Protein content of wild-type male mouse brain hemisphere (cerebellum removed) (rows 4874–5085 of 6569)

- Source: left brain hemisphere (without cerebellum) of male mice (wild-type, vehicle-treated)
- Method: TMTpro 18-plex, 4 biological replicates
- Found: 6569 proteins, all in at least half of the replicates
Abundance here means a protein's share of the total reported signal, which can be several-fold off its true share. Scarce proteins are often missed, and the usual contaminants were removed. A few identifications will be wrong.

| Gene | Name | Share (ppm) |
| --- | --- | --- |
| S100a16 | Protein S100-A16 | 18 |
| Atg4c | Cysteine protease ATG4C | 18 |
| Msmo1 | Methylsterol monooxygenase 1 | 18 |
| Dnajc2 | DnaJ homolog subfamily C member 2 | 18 |
| Dnajb5 | DnaJ homolog subfamily B member 5 | 18 |
| Gcsh | Glycine cleavage system H protein, mitochondrial | 18 |
| Smad2 | Mothers against decapentaplegic homolog 2 | 18 |
| Ttyh2 | Protein tweety homolog 2 | 18 |
| Wdr6 | tRNA (34-2'-O)-methyltransferase regulator WDR6 | 18 |
| Smarcal1 | SWI/SNF-related matrix-associated actin-dependent regulator of chromatin subfamily A-like protein 1 | 18 |
| P2rx7 | P2X purinoceptor 7 | 18 |
| Rnf31 | E3 ubiquitin-protein ligase RNF31 | 18 |
| Smc1b | Structural maintenance of chromosomes protein 1B | 18 |
| Mrpl13 | Large ribosomal subunit protein uL13m | 18 |
| Ark2n | Protein ARK2N | 18 |
| Larp7 | La-related protein 7 | 18 |
| Arxes2/Arxes1 | Adipocyte-related X-chromosome expressed sequence 2 | 18 |
| Porcn | Protein-serine O-palmitoleoyltransferase porcupine | 18 |
| Nexn | Nexilin | 18 |
| Setd1b | Histone-lysine N-methyltransferase SETD1B | 18 |
| Tshz1 | Teashirt homolog 1 | 18 |
| Brinp2 | BMP/retinoic acid-inducible neural-specific protein 2 | 18 |
| Ubr2 | E3 ubiquitin-protein ligase UBR2 | 18 |
| Gpr107 | Protein GPR107 | 18 |
| Kcnj16 | Inward rectifier potassium channel 16 | 18 |
| Gng2 | Guanine nucleotide-binding protein G(I)/G(S)/G(O) subunit gamma-2 | 18 |
| Pank2 | Pantothenate kinase 2, mitochondrial | 18 |
| Ptpn12 | Tyrosine-protein phosphatase non-receptor type 12 | 18 |
| Tmem63c | Osmosensitive cation channel TMEM63C | 18 |
| Ric8b | Chaperone Ric-8B | 18 |
| Wars2 | Tryptophan--tRNA ligase, mitochondrial | 18 |
| Gdpd5 | Glycerophosphodiester phosphodiesterase domain-containing protein 5 | 18 |
| Ncor1 | Nuclear receptor corepressor 1 | 18 |
| Clcn2 | Chloride channel protein 2 | 18 |
| Emc4 | ER membrane protein complex subunit 4 | 18 |
| Ctcf | Transcriptional repressor CTCF | 18 |
| Stard7 | StAR-related lipid transfer protein 7, mitochondrial | 18 |
| Snx25 | Sorting nexin-25 | 18 |
| Satb1 | DNA-binding protein SATB1 | 18 |
| Hspb8 | Heat shock protein beta-8 | 17 |
| Sphk2 | Sphingosine kinase 2 | 17 |
| Vps37a | Vacuolar protein sorting-associated protein 37A | 17 |
| Ptar1 | Protein prenyltransferase alpha subunit repeat containing 1 | 17 |
| Fgfr3 | Fibroblast growth factor receptor 3 | 17 |
| Nrbf2 | Nuclear receptor-binding factor 2 | 17 |
| Dad1 | Dolichyl-diphosphooligosaccharide--protein glycosyltransferase subunit DAD1 | 17 |
| Tmem109 | Voltage-gated monoatomic cation channel TMEM109 | 17 |
| Shisa4 | Protein shisa-4 | 17 |
| Snx9 | Sorting nexin-9 | 17 |
| Myorg | Myogenesis-regulating glycosidase | 17 |
| Tjap1 | Tight junction-associated protein 1 | 17 |
| Phf14 | PHD finger protein 14 | 17 |
| Wdr20 | WD repeat-containing protein 20 | 17 |
| Atxn1 | Ataxin-1 | 17 |
| Cpne8 | Copine-8 | 17 |
| Septin10 | Septin-10 | 17 |
| Sdf2l1 | Stromal cell-derived factor 2-like protein 1 | 17 |
| Mgst3 | Glutathione S-transferase 3, mitochondrial | 17 |
| Samd14 | Sterile alpha motif domain-containing protein 14 | 17 |
| Polr2d | DNA-directed RNA polymerase II subunit RPB4 | 17 |
| Supt6h | Transcription elongation factor SPT6 | 17 |
| Ppp2r2d | Serine/threonine-protein phosphatase 2A 55 kDa regulatory subunit B delta isoform | 17 |
| Arhgef6 | Rho guanine nucleotide exchange factor 6 | 17 |
| Pid1 | PTB-containing, cubilin and LRP1-interacting protein | 17 |
| Q9CRC3 | UPF0235 protein C15orf40 homolog | 17 |
| Pdcl | Phosducin-like protein | 17 |
| Dennd4c | DENN domain-containing protein 4C | 17 |
| Nipa1 | Magnesium transporter NIPA1 | 17 |
| Cabp1 | Calcium-binding protein 1 | 17 |
| Igsf1 | Immunoglobulin superfamily member 1 | 17 |
| Rrm2b | Ribonucleoside-diphosphate reductase subunit M2 B | 17 |
| Mid1ip1 | Mid1-interacting protein 1 | 17 |
| Chac2 | Putative glutathione-specific gamma-glutamylcyclotransferase 2 | 17 |
| Rnf170 | E3 ubiquitin-protein ligase RNF170 | 17 |
| Scd3/Scd1/Scd2/… | Acyl-CoA desaturase 3 | 17 |
| Larp4b | La-related protein 4B | 17 |
| Pltp | Phospholipid transfer protein | 17 |
| Bgn | Biglycan | 17 |
| Grik3 | Glutamate receptor ionotropic, kainate 3 | 17 |
| Tbc1d23 | TBC1 domain family member 23 | 17 |
| Slc13a3 | Na(+)/dicarboxylate cotransporter 3 | 17 |
| Sin3a | Paired amphipathic helix protein Sin3a | 17 |
| Usp35 | Ubiquitin carboxyl-terminal hydrolase | 17 |
| Nckap1l | Nck-associated protein 1-like | 17 |
| Snrpb2 | U2 small nuclear ribonucleoprotein B'' | 17 |
| Mef2d | Myocyte-specific enhancer factor 2D | 17 |
| Aamp | Angio-associated migratory cell protein | 17 |
| Pex1 | Peroxisomal ATPase PEX1 | 17 |
| Commd8 | COMM domain-containing protein 8 | 17 |
| Map4k5 | Mitogen-activated protein kinase kinase kinase kinase 5 | 17 |
| Armh1 | Armadillo-like helical domain containing 1 | 17 |
| Irf2bp1 | Interferon regulatory factor 2-binding protein 1 | 17 |
| Adi1 | Acireductone dioxygenase | 17 |
| Cobl | Protein cordon-bleu | 17 |
| Arrb2 | Beta-arrestin-2 | 17 |
| Slc38a1 | Sodium-coupled neutral amino acid symporter 1 | 17 |
| Pigk | GPI-anchor transamidase | 17 |
| Kcnj11 | ATP-sensitive inward rectifier potassium channel 11 | 17 |
| Gid8 | Glucose-induced degradation protein 8 homolog | 17 |
| Ankrd34b | Ankyrin repeat domain-containing protein 34B | 17 |
| Mrps6 | Small ribosomal subunit protein bS6m | 17 |
| Pdzd11 | PDZ domain-containing protein 11 | 17 |
| Camkmt | Calmodulin-lysine N-methyltransferase | 17 |
| Fcho2 | F-BAR domain only protein 2 | 17 |
| Glipr2 | Golgi-associated plant pathogenesis-related protein 1 | 17 |
| Ngly1 | Peptide-N(4)-(N-acetyl-beta-glucosaminyl)asparagine amidase | 17 |
| Gemin5 | Gem-associated protein 5 | 17 |
| Borcs7 | BLOC-1-related complex subunit 7 | 17 |
| Vkorc1l1 | Vitamin K epoxide reductase complex subunit 1-like protein 1 | 17 |
| Lman2l | VIP36-like protein | 17 |
| Patl1 | Protein PAT1 homolog 1 | 17 |
| Jam2 | Junctional adhesion molecule B | 17 |
| Slitrk2 | SLIT and NTRK-like protein 2 | 17 |
| Khdrbs2 | KH domain-containing, RNA-binding, signal transduction-associated protein 2 | 16 |
| Kcnb2 | Potassium voltage-gated channel subfamily B member 2 | 16 |
| Ptgfrn | Prostaglandin F2 receptor negative regulator | 16 |
| Exosc9 | Exosome complex component RRP45 | 16 |
| Mrps24 | Small ribosomal subunit protein uS3m | 16 |
| Pip4p1 | Type 1 phosphatidylinositol 4,5-bisphosphate 4-phosphatase | 16 |
| Hlcs | Biotin--protein ligase | 16 |
| Cables2 | CDK5 and ABL1 enzyme substrate 2 | 16 |
| Prpf40b | Pre-mRNA-processing factor 40 homolog B | 16 |
| Slc6a2 | Sodium-dependent noradrenaline transporter | 16 |
| Epc1 | Enhancer of polycomb homolog 1 | 16 |
| Atpaf2 | ATP synthase mitochondrial F1 complex assembly factor 2 | 16 |
| Osgep | tRNA N6-adenosine threonylcarbamoyltransferase | 16 |
| Pecam1 | Platelet endothelial cell adhesion molecule | 16 |
| Ift74 | Intraflagellar transport protein 74 homolog | 16 |
| Pak1ip1 | p21-activated protein kinase-interacting protein 1 | 16 |
| Fbxo6 | F-box only protein 6 | 16 |
| Mfap3l/Mfap3 | Microfibrillar-associated protein 3-like | 16 |
| Dpy30 | Protein dpy-30 homolog | 16 |
| Use1 | Vesicle transport protein USE1 | 16 |
| Sst | Somatostatin | 16 |
| Kif13b | Kinesin-like protein | 16 |
| Sbf2 | Myotubularin-related protein 13 | 16 |
| Rer1 | Protein RER1 | 16 |
| Prag1 | Inactive tyrosine-protein kinase PRAG1 | 16 |
| Gabra2 | Gamma-aminobutyric acid receptor subunit alpha-2 | 16 |
| Erbb4 | Receptor tyrosine-protein kinase erbB-4 | 16 |
| Zdhhc17 | Palmitoyltransferase ZDHHC17 | 16 |
| Cyp4x1 | Cytochrome P450 4X1 | 16 |
| Ssbp2 | Single-stranded DNA-binding protein 2 | 16 |
| Dvl1 | Segment polarity protein dishevelled homolog DVL-1 | 16 |
| Stx8 | Syntaxin-8 | 16 |
| Miga1 | Mitoguardin 1 | 16 |
| Folr1 | Folate receptor alpha | 16 |
| Prr12 | Proline-rich protein 12 | 16 |
| Otud4 | OTU domain-containing protein 4 | 16 |
| Pnck | Calcium/calmodulin-dependent protein kinase type 1B | 16 |
| Hikeshi | Protein Hikeshi | 16 |
| Mb21d2 | Nucleotidyltransferase MB21D2 | 16 |
| Mt3 | Metallothionein-3 | 16 |
| Thoc3 | THO complex subunit 3 | 16 |
| Dnmt1 | DNA (cytosine-5)-methyltransferase 1 | 16 |
| Anapc4 | Anaphase-promoting complex subunit 4 | 16 |
| Dennd4a | DENN domain containing 4A | 16 |
| Abl1 | Tyrosine-protein kinase ABL1 | 16 |
| Adhfe1 | Hydroxyacid-oxoacid transhydrogenase, mitochondrial | 16 |
| Npc1 | NPC intracellular cholesterol transporter 1 | 16 |
| S100a10 | Protein S100-A10 | 16 |
| Fem1aa/Fem1c/Fem1al | Protein fem-1 homolog A-A | 16 |
| Gm21992 | RNA-binding protein 14 | 16 |
| Rusf1 | RUS family member 1 | 16 |
| Lrrc8d | Volume-regulated anion channel subunit LRRC8D | 16 |
| Tubal3 | Tubulin alpha chain-like 3 | 16 |
| Pcmtd1 | Protein-L-isoaspartate O-methyltransferase domain-containing protein 1 | 16 |
| Ighg1 | Ig gamma-1 chain C region secreted form | 16 |
| Pdlim7 | PDZ and LIM domain protein 7 | 16 |
| Slc20a1 | Sodium-dependent phosphate transporter 1 | 16 |
| Rif1 | Telomere-associated protein RIF1 | 16 |
| Plscr3 | Phospholipid scramblase 3 | 16 |
| Gpaa1 | GPI-anchor transamidase component GPAA1 | 16 |
| Lrrc73 | Leucine-rich repeat-containing protein 73 | 16 |
| Rab26 | Ras-related protein Rab-26 | 16 |
| Irf2bp2 | Interferon regulatory factor 2-binding protein 2 | 15 |
| Ston2 | Stonin-2 | 15 |
| Dhcr7 | 7-dehydrocholesterol reductase | 15 |
| Gm49510 | SH3 domain-binding protein 1 | 15 |
| Slc25a15 | Mitochondrial ornithine transporter 1 | 15 |
| Nup160 | Nuclear pore complex protein Nup160 | 15 |
| Grk3 | G protein-coupled receptor kinase 3 | 15 |
| Rpap1 | RNA polymerase II-associated protein 1 | 15 |
| Ddr1 | Epithelial discoidin domain-containing receptor 1 | 15 |
| Khk | Ketohexokinase | 15 |
| Dlc1 | Rho GTPase-activating protein 7 | 15 |
| Klc4 | Kinesin light chain 4 | 15 |
| Pars2 | Probable proline--tRNA ligase, mitochondrial | 15 |
| Zfand2b | AN1-type zinc finger protein 2B | 15 |
| Mtnd4 | NADH-ubiquinone oxidoreductase chain 4 | 15 |
| Flrt3 | Leucine-rich repeat transmembrane protein FLRT3 | 15 |
| Bscl2 | Seipin | 15 |
| Gnpat | Dihydroxyacetone phosphate acyltransferase | 15 |
| Lsm8 | U6 snRNA-associated Sm-like protein LSm8 | 15 |
| Epha7 | Ephrin type-A receptor 7 | 15 |
| Fig4 | Polyphosphoinositide phosphatase | 15 |
| Eef1akmt2 | EEF1A lysine methyltransferase 2 | 15 |
| Msto1 | Protein misato homolog 1 | 15 |
| Tex264 | Testis-expressed protein 264 homolog | 15 |
| Xpr1 | Solute carrier family 53 member 1 | 15 |
| Abhd3 | Phospholipase ABHD3 | 15 |
| Fbn1 | Fibrillin-1 | 15 |
| Yod1 | Ubiquitin thioesterase OTU1 | 15 |
| Tmeff2 | Tomoregulin-2 | 15 |
| Ripor2 | Rho family-interacting cell polarization regulator 2 | 15 |
| Dtd2 | D-aminoacyl-tRNA deacylase 2 | 15 |
| Spry2 | Protein sprouty homolog 2 | 15 |
| Tax1bp3 | Tax1-binding protein 3 | 15 |
| Ppp1r37 | Protein phosphatase 1 regulatory subunit 37 | 15 |
| Galt | Galactose-1-phosphate uridylyltransferase | 15 |
| Ipo11 | Importin-11 | 15 |
| Mrpl54 | Large ribosomal subunit protein mL54 | 15 |